**TNPO2 – Transportin 2, Sus scrofa**

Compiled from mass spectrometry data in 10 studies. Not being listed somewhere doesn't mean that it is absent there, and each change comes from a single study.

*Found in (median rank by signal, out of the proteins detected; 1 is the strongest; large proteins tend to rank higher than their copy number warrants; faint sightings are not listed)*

pancreatic ductal organoids — no. 820 of 8300 (1 study)
artery — no. 1300 of 2100 (1 study)
granulosa cells — no. 1600 of 3100 (1 study)
liver — no. 2200 of 5600 (1 study)
longissimus dorsi muscle — no. 2100 of 5100 (1 study)
endometrium — no. 2200 of 5100 (1 study)
peripheral blood mononuclear cells — no. 1800 of 2800 (1 study)
caudate nucleus — no. 2500 of 5100 (1 study)
cerebral cortex — no. 2400 of 4600 (1 study)
lung — no. 3500 of 6100 (1 study)
pituitary gland — no. 4000 of 6400 (1 study)

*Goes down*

6 months vs 0 months old, large-body Lijiang pigs [longissimus dorsi muscle of large-body Lijiang pigs]: 1.7× (n=3)
6 months vs 0 months old, small-body Lijiang pigs [longissimus dorsi muscle of small-body Lijiang pigs]: 1.6× (n=3)